GTPBP10 (GTP-binding protein 10), Sus scrofa

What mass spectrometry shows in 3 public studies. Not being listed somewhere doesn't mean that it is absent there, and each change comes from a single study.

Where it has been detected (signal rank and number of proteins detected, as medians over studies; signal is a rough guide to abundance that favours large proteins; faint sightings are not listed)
- anterior pituitary cells	#1400 of 6400 (1 study)
- pancreatic ductal organoids	#4200 of 8300 (1 study)

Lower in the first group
- 240 days vs 60 days of age, in backfat of Ningxiang barrow pigs: 1.6× (n=3)
- 360 days vs 60 days of age, in backfat of Ningxiang barrow pigs: 1.5× (n=3)